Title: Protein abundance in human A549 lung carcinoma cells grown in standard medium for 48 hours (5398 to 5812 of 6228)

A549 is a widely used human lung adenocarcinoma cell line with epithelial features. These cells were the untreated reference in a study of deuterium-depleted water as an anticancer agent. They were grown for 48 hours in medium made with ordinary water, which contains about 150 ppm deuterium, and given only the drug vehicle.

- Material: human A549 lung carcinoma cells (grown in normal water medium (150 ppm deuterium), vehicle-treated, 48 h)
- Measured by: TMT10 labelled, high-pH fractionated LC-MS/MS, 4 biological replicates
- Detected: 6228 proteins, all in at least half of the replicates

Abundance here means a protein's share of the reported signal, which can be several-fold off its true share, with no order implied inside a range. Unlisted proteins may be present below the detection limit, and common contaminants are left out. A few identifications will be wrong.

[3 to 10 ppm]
gene	name
ABCB8	Mitochondrial potassium channel ATP-binding subunit
ACAD10	Acyl-CoA dehydrogenase family member 10
ACAD8	Isobutyryl-CoA dehydrogenase, mitochondrial
ADCY3	Adenylate cyclase type 3
ADGRG1	Adhesion G-protein coupled receptor G1
AGGF1	Angiogenic factor with G patch and FHA domains 1
AGO1	Protein argonaute-1
AGTPBP1	Cytosolic carboxypeptidase 1
AKAP11	A-kinase anchor protein 11
AKT3	RAC-gamma serine/threonine-protein kinase
ANKRD27	Ankyrin repeat domain-containing protein 27
ANKRD52	Serine/threonine-protein phosphatase 6 regulatory ankyrin repeat subunit C
ANXA13	Annexin A13
AP1S2	AP-1 complex subunit sigma-2
AP4M1	AP-4 complex subunit mu-1
APBB1IP	Amyloid beta A4 precursor protein-binding family B member 1-interacting protein
APOBEC3C	DNA dC->dU-editing enzyme APOBEC-3C
ARAP1	Arf-GAP with Rho-GAP domain, ANK repeat and PH domain-containing protein 1
AREG	Amphiregulin
ARHGEF17	Rho guanine nucleotide exchange factor 17
ARL13B	ADP-ribosylation factor-like protein 13B
ARL15	ADP-ribosylation factor-like protein 15
ARL6IP6	ADP-ribosylation factor-like protein 6-interacting protein 6
ARNT	Aryl hydrocarbon receptor nuclear translocator
ARSA	Arylsulfatase A
ASB9	Ankyrin repeat and SOCS box protein 9
ASS1	Argininosuccinate synthase
ATAD2B	ATPase family AAA domain-containing protein 2B
ATAD5	ATPase family AAA domain-containing protein 5
ATF2	Cyclic AMP-dependent transcription factor ATF-2
ATG101	Autophagy-related protein 101
ATG13	Autophagy-related protein 13
ATP6AP2	Renin receptor
ATRAID	All-trans retinoic acid-induced differentiation factor
ATXN1L	Ataxin-1-like
AZI2	5-azacytidine-induced protein 2
B3GALT6	Beta-1,3-galactosyltransferase 6
BCL7A	B-cell CLL/lymphoma 7 protein family member A
BEND3	BEN domain-containing protein 3
BICD1	Protein bicaudal D homolog 1
BMPR2	Bone morphogenetic protein receptor type-2
BORCS5	BLOC-1-related complex subunit 5
BRIP1	Fanconi anemia group J protein
BTBD2	BTB/POZ domain-containing protein 2
BUD13	BUD13 homolog
C16orf96	Uncharacterized protein C16orf96
CAMK1	Calcium/calmodulin-dependent protein kinase type 1
CARD10	Caspase recruitment domain-containing protein 10
CBX2	Chromobox protein homolog 2
CCDC117	Coiled-coil domain-containing protein 117
CCDC186	Coiled-coil domain-containing protein 186
CCDC71	Coiled-coil domain-containing protein 71
CCDC90B	Coiled-coil domain-containing protein 90B, mitochondrial
CCNT2	Cyclin-T2
CCPG1	Cell cycle progression protein 1
CD320	CD320 antigen
CD70	CD70 antigen
CDC42EP1	Cdc42 effector protein 1
CDC42EP3	Cdc42 effector protein 3
CDCA5	Sororin
CDH1	Cadherin-1
CDH4	Cadherin-4
CDR2	Cerebellar degeneration-related protein 2
CENPE	Centromere-associated protein E
CENPK	Centromere protein K
CENPU	Centromere protein U
CEP20	Centrosomal protein 20
CEP44	Centrosomal protein of 44 kDa
CFAP418	Cilia- and flagella-associated protein 418
CHEK1	Serine/threonine-protein kinase Chk1
CHEK2	Serine/threonine-protein kinase Chk2
CHMP4C	Charged multivesicular body protein 4c
CHST3	Carbohydrate sulfotransferase 3
CIAO3	Cytosolic iron-sulfur assembly component 3
CIC	Protein capicua homolog
CIZ1	Cip1-interacting zinc finger protein
CLASRP	CLK4-associating serine/arginine rich protein
CLMN	Calmin
CLOCK	Circadian locomoter output cycles protein kaput
CMTM4	CKLF-like MARVEL transmembrane domain-containing protein 4
CNPY4	Protein canopy homolog 4
COPRS	Coordinator of PRMT5 and differentiation stimulator
CORO1A	Coronin-1A
CRELD1	Protein disulfide isomerase CRELD1
CWF19L2	CWF19-like protein 2
CYTH1	Cytohesin-1
DCAKD	Dephospho-CoA kinase domain-containing protein
DCP1A	mRNA-decapping enzyme 1A
DEGS1	Sphingolipid delta(4)-desaturase DES1
DENND1A	DENN domain-containing protein 1A
DEPDC7	DEP domain-containing protein 7
DESI1	Desumoylating isopeptidase 1
DHRS3	Short-chain dehydrogenase/reductase 3
DHX34	Probable ATP-dependent RNA helicase DHX34
DMXL1	DmX-like protein 1
DNAL1	Dynein axonemal light chain 1
DNLZ	DNL-type zinc finger protein
DOP1B	Protein DOP1B
DPH6	Diphthine--ammonia ligase
DPP7	Dipeptidyl peptidase 2
DTNBP1	Dysbindin
DTWD2	tRNA-uridine aminocarboxypropyltransferase 2
DTX2	Probable E3 ubiquitin-protein ligase DTX2
DUSP23	Dual specificity protein phosphatase 23
ECE2	Endothelin-converting enzyme 2
EFNB1	Ephrin-B1
EIF5A2	Eukaryotic translation initiation factor 5A-2
ELL	RNA polymerase II elongation factor ELL
ELP5	Elongator complex protein 5
ERBB2	Receptor tyrosine-protein kinase erbB-2
ERICH1	Glutamate-rich protein 1
ESS2	Splicing factor ESS-2 homolog
ETV6	Transcription factor ETV6
EVPL	Envoplakin
FAM118B	Protein FAM118B
FAM120C	Constitutive coactivator of PPAR-gamma-like protein 2
FAM20B	Glycosaminoglycan xylosylkinase
FANCB	Fanconi anemia group B protein
FBXO38	F-box only protein 38
FER	Tyrosine-protein kinase Fer
FGD4	FYVE, RhoGEF and PH domain-containing protein 4
FGFR1	Fibroblast growth factor receptor 1
FIGNL1	Fidgetin-like protein 1
GABRB3	Gamma-aminobutyric acid receptor subunit beta-3
GALNT13	Polypeptide N-acetylgalactosaminyltransferase 13
GAS2L3	GAS2-like protein 3
GCA	Grancalcin
GEMIN8	Gem-associated protein 8
GFRA1	GDNF family receptor alpha-1
GGA2	ADP-ribosylation factor-binding protein GGA2
GKAP1	G kinase-anchoring protein 1
GMEB2	Glucocorticoid modulatory element-binding protein 2
GMIP	GEM-interacting protein
GNG5	Guanine nucleotide-binding protein G(I)/G(S)/G(O) subunit gamma-5
GORAB	RAB6-interacting golgin
GPRIN1	G protein-regulated inducer of neurite outgrowth 1
GPRIN2	G protein-regulated inducer of neurite outgrowth 2
GPSM1	G-protein-signaling modulator 1
GPT2	Alanine aminotransferase 2
GSE1	Genetic suppressor element 1
GSTM2/GSTM5	Glutathione S-transferase Mu 2
GTF2A1	Transcription initiation factor IIA subunit 1
GTF2H3	General transcription factor IIH subunit 3
GTSE1	G2 and S phase-expressed protein 1
HABP4	Intracellular hyaluronan-binding protein 4
HELB	DNA helicase B
HIRA	Protein HIRA
HPS3	BLOC-2 complex member HPS3
ICE1	Little elongation complex subunit 1
ICMT	Protein-S-isoprenylcysteine O-methyltransferase
IFT140	Intraflagellar transport protein 140 homolog
IFT57	Intraflagellar transport protein 57 homolog
IFT80	Intraflagellar transport protein 80 homolog
IGSF8	Immunoglobulin superfamily member 8
ING5	Inhibitor of growth protein 5
INO80	Chromatin-remodeling ATPase INO80
INPP4B	Inositol polyphosphate 4-phosphatase type II
INPP5F	Phosphatidylinositide phosphatase SAC2
ITM2C	Integral membrane protein 2C
JADE3	Protein Jade-3
JMJD1C	Probable JmjC domain-containing histone demethylation protein 2C
JUN	Transcription factor Jun
KANK1	KN motif and ankyrin repeat domain-containing protein 1
KANSL2	KAT8 regulatory NSL complex subunit 2
KCNMA1	Calcium-activated potassium channel subunit alpha-1
KCTD3	BTB/POZ domain-containing protein KCTD3
KDM1B	Lysine-specific histone demethylase 2
KDM3A	Lysine-specific demethylase 3A
KDM4A	Lysine-specific demethylase 4A
KDM5A	Lysine-specific demethylase 5A
KHDC4	KH homology domain-containing protein 4
KIAA1191	Putative monooxygenase p33MONOX
KIAA1217	Sickle tail protein homolog
KIF18A	Kinesin-like protein KIF18A
KIF18B	Kinesin-like protein KIF18B
KLF16	Krueppel-like factor 16
KMT2A	Histone-lysine N-methyltransferase 2A
KRIT1	Krev interaction trapped protein 1
LAGE3	EKC/KEOPS complex subunit LAGE3
LAMB2	Laminin subunit beta-2
LIG4	DNA ligase 4
LIN54	Protein lin-54 homolog
LPCAT3	Lysophospholipid acyltransferase 5
LTBR	Tumor necrosis factor receptor superfamily member 3
LYRM1	LYR motif-containing protein 1
LZTR1	Leucine-zipper-like transcriptional regulator 1
MALSU1	Mitochondrial assembly of ribosomal large subunit protein 1
MAP4K3	Mitogen-activated protein kinase kinase kinase kinase 3
MARCHF6	E3 ubiquitin-protein ligase MARCHF6
MCAT	Malonyl-CoA-acyl carrier protein transacylase, mitochondrial
MECR	Enoyl-[acyl-carrier-protein] reductase, mitochondrial
MED18	Mediator of RNA polymerase II transcription subunit 18
MEGF9	Multiple epidermal growth factor-like domains protein 9
METTL6	tRNA N(3)-cytidine methyltransferase METTL6
MFSD1	Lysosomal dipeptide transporter MFSD1
MGARP	Protein MGARP
MICOS10	MICOS complex subunit MIC10
MIER1	Mesoderm induction early response protein 1
MINDY3	Ubiquitin carboxyl-terminal hydrolase MINDY-3
MNX1	Motor neuron and pancreas homeobox protein 1
MPP1	55 kDa erythrocyte membrane protein
MRFAP1	MORF4 family-associated protein 1
MRPL51	Large ribosomal subunit protein mL51
MRPS33	Small ribosomal subunit protein mS33
MSL1	Male-specific lethal 1 homolog
MTERF4	Transcription termination factor 4, mitochondrial
MTFR1	Mitochondrial fission regulator 1
MTFR1L	Mitochondrial fission regulator 1-like
MTMR14	Phosphatidylinositol-3,5-bisphosphate 3-phosphatase MTMR14
MTSS2	Protein MTSS 2
MUC13	Mucin-13
N4BP1	NEDD4-binding protein 1
NAGLU	Alpha-N-acetylglucosaminidase
NANP	N-acylneuraminate-9-phosphatase
NBEA	Neurobeachin
NBR1	Next to BRCA1 gene 1 protein
NCAPD3	Condensin-2 complex subunit D3
NCK2	Cytoplasmic protein NCK2
NCOA6	Nuclear receptor coactivator 6
NDOR1	NADPH-dependent diflavin oxidoreductase 1
NFAT5	Nuclear factor of activated T-cells 5
NFYC	Nuclear transcription factor Y subunit gamma
NID1/ARHGAP6	Nidogen-1
NOTCH2	Neurogenic locus notch homolog protein 2
NR2C2	Nuclear receptor subfamily 2 group C member 2
NSL1	Kinetochore-associated protein NSL1 homolog
NUDT11/NUDT10	Diphosphoinositol polyphosphate phosphohydrolase 3-beta
ODF2	Outer dense fiber protein 2
OGFRL1	Opioid growth factor receptor-like protein 1
OSMR	Oncostatin-M-specific receptor subunit beta
OTUD5	OTU domain-containing protein 5
OXNAD1	Oxidoreductase NAD-binding domain-containing protein 1
OXR1	Oxidation resistance protein 1
P4HTM	Transmembrane prolyl 4-hydroxylase
PALD1	Paladin
PCNT	Pericentrin
PDE3A	cGMP-inhibited 3',5'-cyclic phosphodiesterase 3A
PDE8A	High affinity cAMP-specific and IBMX-insensitive 3',5'-cyclic phosphodiesterase 8A
PDF	Peptide deformylase, mitochondrial
PDXP	Chronophin
PECR	Peroxisomal trans-2-enoyl-CoA reductase
PEX1	Peroxisomal ATPase PEX1
PEX11B	Peroxisomal membrane protein 11B
PHACTR4	Phosphatase and actin regulator 4
PHC1	Polyhomeotic-like protein 1
PIEZO1	Piezo-type mechanosensitive ion channel component 1
PIGB	GPI alpha-1,2-mannosyltransferase 3
PIK3R1	Phosphatidylinositol 3-kinase regulatory subunit alpha
PKMYT1	Membrane-associated tyrosine- and threonine-specific cdc2-inhibitory kinase
PKP2	Plakophilin-2
PLAU	Urokinase-type plasminogen activator
PLCL2	Inactive phospholipase C-like protein 2
PLEKHF2	Pleckstrin homology domain-containing family F member 2
PLEKHG2	Pleckstrin homology domain-containing family G member 2
PLPP1	Phospholipid phosphatase 1
PLPP2	Phospholipid phosphatase 2
PMEPA1	Protein TMEPAI
PON1	Serum paraoxonase/arylesterase 1
PPM1H	Protein phosphatase 1H
PPP1R12B	Protein phosphatase 1 regulatory subunit 12B
PPP1R35	Protein phosphatase 1 regulatory subunit 35
PPRC1	Peroxisome proliferator-activated receptor gamma coactivator-related protein 1
PRKAR1B	cAMP-dependent protein kinase type I-beta regulatory subunit
PRR12	Proline-rich protein 12
PRUNE1	Exopolyphosphatase PRUNE1
PSD3	PH and SEC7 domain-containing protein 3
PTEN	Phosphatidylinositol 3,4,5-trisphosphate 3-phosphatase and dual-specificity protein phosphatase PTEN
PTOV1	Prostate tumor-overexpressed gene 1 protein
PTPMT1	Phosphatidylglycerophosphatase and protein-tyrosine phosphatase 1
PTPRM	Receptor-type tyrosine-protein phosphatase mu
QPCTL	Glutaminyl-peptide cyclotransferase-like protein
QRSL1	Glutamyl-tRNA(Gln) amidotransferase subunit A, mitochondrial
RAB12	Ras-related protein Rab-12
RAB33B	Ras-related protein Rab-33B
RAD51C	DNA repair protein RAD51 homolog 3
RANGRF	Ran guanine nucleotide release factor
RAP1A	Ras-related protein Rap-1A
RASA2	Ras GTPase-activating protein 2
RBIS	Ribosomal biogenesis factor
RC3H1	Roquin-1
RDH10	Retinol dehydrogenase 10
REPIN1	DNA-binding protein REPIN1
RFX1	MHC class II regulatory factor RFX1
RGS20	Regulator of G-protein signaling 20
RINT1	RAD50-interacting protein 1
RNASEH2C	Ribonuclease H2 subunit C
RNASEL	2-5A-dependent ribonuclease
RND3	Rho-related GTP-binding protein RhoE
RNF13	E3 ubiquitin-protein ligase RNF13
RNF149	E3 ubiquitin-protein ligase RNF149
RNF185	E3 ubiquitin-protein ligase RNF185
RNF31	E3 ubiquitin-protein ligase RNF31
RNF34	E3 ubiquitin-protein ligase RNF34
RNPC3	RNA-binding region-containing protein 3
RPS6KA4	Ribosomal protein S6 kinase alpha-4
RPUSD2	Pseudouridylate synthase RPUSD2
RTL8C/RTL8A	Retrotransposon Gag-like protein 8C
S1PR3	Sphingosine 1-phosphate receptor 3
SAP30L	Histone deacetylase complex subunit SAP30L
SARM1	NAD(+) hydrolase SARM1
SASS6	Spindle assembly abnormal protein 6 homolog
SCFD2	Sec1 family domain-containing protein 2
SCLT1	Sodium channel and clathrin linker 1
SDHAF2	Succinate dehydrogenase assembly factor 2, mitochondrial
SDHAF4	Succinate dehydrogenase assembly factor 4, mitochondrial
SEPTIN5	Septin-5
SESTD1	SEC14 domain and spectrin repeat-containing protein 1
SETDB1	Histone-lysine N-methyltransferase SETDB1
SFXN4	Sideroflexin-4
SH3RF1	E3 ubiquitin-protein ligase SH3RF1
SHARPIN	Sharpin
SIMC1	SUMO-interacting motif-containing protein 1
SLC16A4	Monocarboxylate transporter 5
SLC19A1	Reduced folate transporter
SLC26A6	Solute carrier family 26 member 6
SLC39A11	Zinc transporter ZIP11
SLC9A6	Sodium/hydrogen exchanger 6
SLC9A7	Sodium/hydrogen exchanger 7
SLFN11	Schlafen family member 11
SMYD4	Protein-lysine N-methyltransferase SMYD4
SNAPIN	SNARE-associated protein Snapin
SNCG	Gamma-synuclein
SNX30	Sorting nexin-30
SPINDOC	Spindlin interactor and repressor of chromatin-binding protein
SPNS1	Protein spinster homolog 1
STARD3NL	STARD3 N-terminal-like protein
STBD1	Starch-binding domain-containing protein 1
STEAP3	Metalloreductase STEAP3
STX10	Syntaxin-10
STX2	Syntaxin-2
STX3	Syntaxin-3
SUDS3	Sin3 histone deacetylase corepressor complex component SDS3
SULF2	Extracellular sulfatase Sulf-2
SUMF1	Formylglycine-generating enzyme
SUV39H2	Histone-lysine N-methyltransferase SUV39H2
SVIP	Small VCP/p97-interacting protein
TAB2	TGF-beta-activated kinase 1 and MAP3K7-binding protein 2
TAF2	Transcription initiation factor TFIID subunit 2
TAF6L	TAF6-like RNA polymerase II p300/CBP-associated factor-associated factor 65 kDa subunit 6L
TAF7	Transcription initiation factor TFIID subunit 7
TARS3	Threonine--tRNA ligase 2, cytoplasmic
TBC1D20	TBC1 domain family member 20
TBC1D22A	TBC1 domain family member 22A
TBL1X/TBL1Y	F-box-like/WD repeat-containing protein TBL1X
TBPL1	TATA box-binding protein-like 1
TECPR2	Tectonin beta-propeller repeat-containing protein 2
TGIF1/TGIF2	Homeobox protein TGIF1
TGS1	Trimethylguanosine synthase
THBD	Thrombomodulin
THEM4	Acyl-coenzyme A thioesterase THEM4
THTPA	Thiamine-triphosphatase
TJAP1	Tight junction-associated protein 1
TLK1	Serine/threonine-protein kinase tousled-like 1
TMEM131	Transmembrane protein 131
TMEM222	Transmembrane protein 222
TMEM41B	Transmembrane protein 41B
TMEM63B	Mechanosensitive cation channel TMEM63B
TMLHE	Trimethyllysine dioxygenase, mitochondrial
TNFRSF10A	Tumor necrosis factor receptor superfamily member 10A
TNIP1	TNFAIP3-interacting protein 1
TOMM5	Mitochondrial import receptor subunit TOM5 homolog
TRAF3IP1	TRAF3-interacting protein 1
TRAF7	E3 ubiquitin-protein ligase TRAF7
TRAPPC13	Trafficking protein particle complex subunit 13
TRIM41	E3 ubiquitin-protein ligase TRIM41
TRIM44	Tripartite motif-containing protein 44
TRMT10A	tRNA methyltransferase 10 homolog A
TRPM4	Transient receptor potential cation channel subfamily M member 4
TSEN34	tRNA-splicing endonuclease subunit Sen34
TSPAN15	Tetraspanin-15
TTC28	Tetratricopeptide repeat protein 28
TTF1	Transcription termination factor 1
TTYH3	Protein tweety homolog 3
TXNDC15	Thioredoxin domain-containing protein 15
TYSND1	Peroxisomal leader peptide-processing protease
UBE2E3	Ubiquitin-conjugating enzyme E2 E3
UBN1	Ubinuclein-1
UBXN6	UBX domain-containing protein 6
UBXN8	UBX domain-containing protein 8
UNC79	Protein unc-79 homolog
UPRT	Uracil phosphoribosyltransferase homolog
URGCP	Up-regulator of cell proliferation
USF2	Upstream stimulatory factor 2
USP1	Ubiquitin carboxyl-terminal hydrolase 1
USP30	Ubiquitin carboxyl-terminal hydrolase 30
USP33	Ubiquitin carboxyl-terminal hydrolase 33
VPS37A	Vacuolar protein sorting-associated protein 37A
WDR13	WD repeat-containing protein 13
WDR37	WD repeat-containing protein 37
WDR41	WD repeat-containing protein 41
WDR47	WD repeat-containing protein 47
WDR73	Integrator complex assembly factor WDR73
WDR87	WD repeat-containing protein 87
WDR91	WD repeat-containing protein 91
WNK2	Serine/threonine-protein kinase WNK2
WRAP53	Telomerase Cajal body protein 1
XXYLT1	Xyloside xylosyltransferase 1
YIF1A	Protein YIF1A
YIPF6	Protein YIPF6
ZBTB38	Zinc finger and BTB domain-containing protein 38
ZBTB8OS	Protein archease
ZCCHC17	Zinc finger CCHC domain-containing protein 17
ZFP36L2	mRNA decay activator protein ZFP36L2
ZFY/ZFX	Zinc finger Y-chromosomal protein
ZNF146	Zinc finger protein OZF
ZNF280D	Zinc finger protein 280D
ZNF318	Zinc finger protein 318
ZNF346	Zinc finger protein 346
ZNF451	E3 SUMO-protein ligase ZNF451
ZNF512B	Zinc finger protein 512B
ZNF532	Zinc finger protein 532
ZNF579	Zinc finger protein 579
ZNF732/ZNF519/ZNF595	Zinc finger protein 732
ZNRD2	Protein ZNRD2
ZSWIM8	Zinc finger SWIM domain-containing protein 8